Importin subunit alpha-5 (kpna1) in Xenopus laevis

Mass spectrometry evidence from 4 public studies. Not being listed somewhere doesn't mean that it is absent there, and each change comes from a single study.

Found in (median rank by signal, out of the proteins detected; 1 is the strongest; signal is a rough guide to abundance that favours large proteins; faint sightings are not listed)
  animal cap blastomeres; rank 250 of 740 (1 study)

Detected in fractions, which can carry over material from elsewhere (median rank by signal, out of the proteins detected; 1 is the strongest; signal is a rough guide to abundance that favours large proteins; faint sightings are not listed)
  egg extract, chromatin; rank 110 of 760 (2 studies, 94 to 130)
  egg extract, sucrose gradient fraction; rank 270 of 2000 (1 study)

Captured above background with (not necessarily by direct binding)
  SCAI-C antibody pull-down vs control IgG, in antibody pull-downs from Xenopus laevis egg extract: 3.6-fold (n=4)